Prrt2 Proline-rich transmembrane protein 2, Rattus norvegicus

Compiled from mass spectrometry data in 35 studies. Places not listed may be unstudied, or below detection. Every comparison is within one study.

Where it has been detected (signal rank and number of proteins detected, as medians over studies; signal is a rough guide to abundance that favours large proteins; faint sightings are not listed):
* cerebral cortex | #430 of 3900 (1 study)
* frontal cortex | #570 of 4800 (1 study)
* spinal dorsal horn | #450 of 1700 (1 study)
* neocortex | #670 of 3300 (1 study)
* hippocampus | #1100 of 4400 (9 studies, middle half 890 to 2400)
* medial amygdala | #1400 of 4500 (1 study)
* spinal cord | #1600 of 5500 (4 studies, 570 to 3100)
* brain | #1300 of 3000 (8 studies, middle half 980 to 1800)
* cerebellum molecular layer | #1800 of 5100 (1 study)
* visual cortex | #1100 of 1900 (1 study)
* nucleus accumbens | #2200 of 5900 (2 studies, 2200 to 2300)
* lateral septum | #1900 of 3800 (1 study)
* cortical neurons | #1900 of 3300 (2 studies, 1300 to 2500)
* medial prefrontal cortex | #2500 of 4500 (1 study)
* neurointermediate lobe of pituitary | #5000 of 7300 (2 studies, 4600 to 5400)

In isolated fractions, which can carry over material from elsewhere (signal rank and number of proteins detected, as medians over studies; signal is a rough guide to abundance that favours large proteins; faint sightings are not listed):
* brain, synaptic vesicles | #400 of 2300 (2 studies, 380 to 410)

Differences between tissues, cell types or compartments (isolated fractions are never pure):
* Rattus norvegicus | brain vs liver | quantified only in brain (n=3)